# psme2 – Proteasome activator complex subunit 2, Danio rerio [Q9PUC4]

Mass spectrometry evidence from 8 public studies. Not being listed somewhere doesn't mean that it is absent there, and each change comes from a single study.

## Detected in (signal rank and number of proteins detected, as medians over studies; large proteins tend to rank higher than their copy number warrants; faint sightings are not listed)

- gastrointestinal tract | no. 160 of 1700 (1 study)
- sperm | no. 510 of 4700 (1 study)
- ventricle | no. 530 of 5000 (1 study)
- atrium | no. 600 of 5300 (1 study)
- PAC2 cells | no. 820 of 6400 (1 study)
- larval trunk | no. 1100 of 5700 (1 study)
- liver | no. 840 of 3000 (2 studies, 450 to 1200)
- eye | no. 890 of 2700 (1 study)
- testis | no. 610 of 1100 (1 study)

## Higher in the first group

- day 28 (late stationary phase) vs day 4 (early exponential phase) [zebrafish PAC2 embryonic cell line cultured cells]: 1.5× (n=3)